Title: Hordeum vulgare A0A287UPG1 (Annexin)

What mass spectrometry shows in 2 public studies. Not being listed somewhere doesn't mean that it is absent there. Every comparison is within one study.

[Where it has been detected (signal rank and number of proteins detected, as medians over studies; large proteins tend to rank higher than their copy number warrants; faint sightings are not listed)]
- root — no. 160 of 1900 (1 study)
- shoot — no. 290 of 1800 (1 study)
- root tip — no. 800 of 3900 (1 study)

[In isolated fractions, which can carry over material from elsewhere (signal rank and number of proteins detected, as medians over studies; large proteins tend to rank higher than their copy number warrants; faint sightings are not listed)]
- root tip, chromosome-depleted fraction — no. 420 of 4200 (1 study)
- root tip, chromosomes — no. 940 of 3400 (1 study)

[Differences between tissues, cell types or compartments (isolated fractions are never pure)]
- Hordeum vulgare | shoot vs root, untreated | 1.8-fold lower (n=3)